# I79_005710 LIM and SH3 domain protein 1 in Cricetulus griseus

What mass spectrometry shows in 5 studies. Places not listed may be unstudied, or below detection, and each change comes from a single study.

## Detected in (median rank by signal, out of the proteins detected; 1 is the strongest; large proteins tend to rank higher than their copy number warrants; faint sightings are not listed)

CHO-K1 cells — no. 560 of 4400 (3 studies, 240 to 560)
CHO-K1GS cells — no. 1400 of 4700 (1 study)

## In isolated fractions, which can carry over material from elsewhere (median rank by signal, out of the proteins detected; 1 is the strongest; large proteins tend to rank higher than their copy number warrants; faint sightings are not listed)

CHO cells, subcellular fractions pooled — no. 500 of 4600 (1 study)
CHO cells, culture medium — no. 390 of 1400 (1 study)